ppsA (Plipastatin synthase subunit A) in Bacillus subtilis

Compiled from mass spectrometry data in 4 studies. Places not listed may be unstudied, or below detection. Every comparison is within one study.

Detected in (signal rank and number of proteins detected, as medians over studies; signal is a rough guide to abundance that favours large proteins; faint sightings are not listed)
  pellicle biofilm; #740 of 2500 (1 study)
  cultured cells; #810 of 1700 (2 studies, 660 to 960)
  spores and germinating cells; #950 of 1500 (1 study)

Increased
  3% ethanol (60 min) vs untreated, in rsbRA/rsbS stop-codon strain — Bacillus subtilis PY79 cells with stop codons in rsbRA and rsbS and deletion of other stressosome components — 3.1x (n=3)
  20 h vs 8 h of biofilm growth — pellicle biofilm of Bacillus subtilis NCIB 3610 — 4.4x (n=3)
  32 h vs 8 h of biofilm growth — pellicle biofilm of Bacillus subtilis NCIB 3610 — 3x (n=3)